# Methionyl-tRNA formyltransferase (RHTO_00624) in Rhodotorula toruloides

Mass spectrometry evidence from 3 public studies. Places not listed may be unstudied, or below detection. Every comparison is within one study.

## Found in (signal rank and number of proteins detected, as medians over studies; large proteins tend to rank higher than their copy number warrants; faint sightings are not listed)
cultured cells	no. 1300 of 2400 (2 studies, 1200 to 1400)

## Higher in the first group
adapted strain with 20 mmol/L H2O2 (171 h) vs parental strain without H2O2 (168 h), both in late stationary phase, in Rhodotorula toruloides cells grown on xylose in batch bioreactors: 1.8x (n=3)

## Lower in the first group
xylose vs glucose as sole carbon source, in Rhodotorula toruloides CBS 14 cells grown in batch bioreactor cultures under nitrogen limitation: 1.9x (n=3)